**yme2 – Mitochondrial escape protein 2 in Schizosaccharomyces pombe**

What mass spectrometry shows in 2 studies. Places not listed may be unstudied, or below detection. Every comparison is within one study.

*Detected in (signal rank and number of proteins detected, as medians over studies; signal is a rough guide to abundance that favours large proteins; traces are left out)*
cultured cells  #1600 of 3600 (1 study)

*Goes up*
phosphate-free medium for 4 h vs before starvation [Schizosaccharomyces pombe whole-cell lysates]: 1.5×
phosphate-free medium for 8 h vs before starvation [Schizosaccharomyces pombe whole-cell lysates]: 2.1×
phosphate-free medium for 12 h vs before starvation [Schizosaccharomyces pombe whole-cell lysates]: 2.4×
phosphate-free medium for 24 h vs before starvation [Schizosaccharomyces pombe whole-cell lysates]: 3.1×